PATJ, PATJ crumbs cell polarity complex component in Sus scrofa

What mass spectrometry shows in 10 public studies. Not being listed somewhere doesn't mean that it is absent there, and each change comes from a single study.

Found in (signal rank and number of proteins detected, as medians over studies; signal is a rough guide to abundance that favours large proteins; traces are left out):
* anterior pituitary cells — rank 1600 of 6400 (1 study)
* kidney — rank 1300 of 3300 (1 study)
* lung — rank 2200 of 4600 (1 study)
* lung — rank 3200 of 6100 (1 study)
* pancreatic ductal organoids — rank 4100 of 8300 (1 study)
* pancreas — rank 4400 of 6500 (2 studies, 4100 to 4800)

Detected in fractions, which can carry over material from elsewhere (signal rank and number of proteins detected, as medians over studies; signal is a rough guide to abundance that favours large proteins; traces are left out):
* seminal plasma, extracellular vesicles — rank 370 of 1700 (3 studies, 260 to 450)